Endocannabinoids and related lipids in uterine arteries of pregnant sheep under normal oxygen

Uterine arteries were taken from pregnant ewes kept at low altitude, the normoxic controls in a sheep model of chronic gestational hypoxia. Tissue extracts were run on a targeted LC-MS/MS panel for endocannabinoids and related lipids. The panel covers monoacylglycerols such as 2-arachidonoylglycerol (2-AG), N-acylethanolamines such as anandamide, N-acyl glycines and nitrated fatty acids.

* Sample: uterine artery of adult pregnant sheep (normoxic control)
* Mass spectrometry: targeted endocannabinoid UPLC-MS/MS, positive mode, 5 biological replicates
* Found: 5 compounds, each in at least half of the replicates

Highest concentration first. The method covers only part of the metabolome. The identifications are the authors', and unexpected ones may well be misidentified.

rank	molecule
1	MG 18:1
2	MG 20:4
3	MG 18:2
4	10-Nitrolinoleic acid
5	NAGly 18:1

Monoacylglycerols of oleic and arachidonic acid lead the list. The arachidonoyl species includes 2-AG, the most abundant endocannabinoid in most tissues, and 1- and 2-monoacylglycerol isomers can interconvert during handling. Nitrolinoleic acid and N-oleoyl glycine are detected only at trace levels.